Pseudomonas aeruginosa PA14_43230 DUF5086 domain-containing protein

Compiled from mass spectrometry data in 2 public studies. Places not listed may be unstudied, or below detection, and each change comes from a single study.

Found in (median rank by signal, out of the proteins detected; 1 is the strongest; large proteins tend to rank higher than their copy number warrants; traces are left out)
- cultured cells [rank 2000 of 3300 (2 studies, 1100 to 3000)]

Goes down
- 24 h carbon starvation (after nitrogen starvation) vs 48 h nitrogen starvation — Pseudomonas aeruginosa UCBPP-PA14 cells in MOPS minimal medium — 2.7x (n=4)
- nutrient-replete growth vs 48 h nitrogen starvation — Pseudomonas aeruginosa UCBPP-PA14 cells in MOPS minimal medium — 3.4x (n=4)